Mus musculus Ccdc62 – Coiled-coil domain-containing protein 62

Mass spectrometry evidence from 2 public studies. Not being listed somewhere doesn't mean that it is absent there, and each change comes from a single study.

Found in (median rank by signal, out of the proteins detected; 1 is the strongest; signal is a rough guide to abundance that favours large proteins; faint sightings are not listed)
- testis  #3500 of 5900 (1 study)
- spermatocytes  #4500 of 7000 (1 study)

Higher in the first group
- early pachytene vs zygotene spermatocytes, in sorted male germ cells from mouse testis: 1.7× (n=3)
- early diplotene vs late pachytene spermatocytes, in sorted male germ cells from mouse testis: 2.7× (n=3)

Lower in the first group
- zygotene vs leptotene spermatocytes, in sorted male germ cells from mouse testis: 5.2× (n=3)